CXCL9 – C-X-C motif chemokine 9, Homo sapiens

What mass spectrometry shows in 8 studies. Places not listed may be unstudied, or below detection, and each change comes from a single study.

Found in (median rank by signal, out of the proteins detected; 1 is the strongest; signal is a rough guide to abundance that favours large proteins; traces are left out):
  monocyte-derived macrophages: no. 1800 of 5000 (2 studies, 890 to 2600)

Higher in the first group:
  IFN-gamma vs untreated [concentrated conditioned medium of human bone marrow-derived multipotent stromal cells cultured in serum-free medium]: quantified only in IFN-gamma (n=4)
  CHIR99021 plus IFN-gamma vs untreated [concentrated conditioned medium of human bone marrow-derived multipotent stromal cells cultured in serum-free medium]: quantified only in CHIR + IFN-gamma (n=4)
  CHIR99021 plus IFN-gamma vs IFN-gamma alone [concentrated conditioned medium of human bone marrow-derived multipotent stromal cells cultured in serum-free medium]: 2.1× (n=4)
  interferon gamma vs untreated [cultured human brain endothelial cells]: quantified only in Brain IFNγ (n=3)
  interferon gamma vs untreated [cultured human cardiac endothelial cells]: quantified only in Cardiac IFNγ (n=3)
  toxic epidermal necrolysis vs healthy skin [pan-cytokeratin-positive keratinocytes laser-microdissected from FFPE skin biopsies of people]: quantified only in TEN (n=5)
  interferon gamma vs untreated [cultured human umbilical vein endothelial cells]: quantified only in HUVEC IFNγ (n=3)
  interferon gamma vs untreated [cultured human kidney endothelial cells]: quantified only in Kidney IFNγ (n=3)
  interferon gamma vs untreated [cultured human lung endothelial cells]: 150× (n=3)
  M1 polarisation (IFN-γ and LPS) vs unpolarised M0 [serum-free conditioned medium from PMA-differentiated human THP-1 macrophages]: quantified only in M1 (n=3)
  LPS + IFNγ (48 h) vs PBS control [PMA-differentiated human THP-1 macrophages]: 6.7× (n=4)
  M1 polarization (LPS + IFN-γ, 24 h) vs resting M0, wild-type cells [secretome (serum-free conditioned medium) of PMA-differentiated human THP-1 macrophages]: quantified only in WT M1 (n=3)
  M1 polarization (LPS + IFN-γ, 24 h) vs resting M0, serglycin knockout cells [secretome (serum-free conditioned medium) of PMA-differentiated human THP-1 macrophages]: quantified only in KO M1 (n=3)

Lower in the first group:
  metformin vs no metformin, both with IFN-gamma [human monocyte-derived macrophages]: 2.3× (n=8)
  extracellular ORF8 (48 h) vs mock [human monocyte-derived M1 macrophages (M-CSF differentiated, then LPS and IFN-γ for 2 days)]: 1.6× (n=3)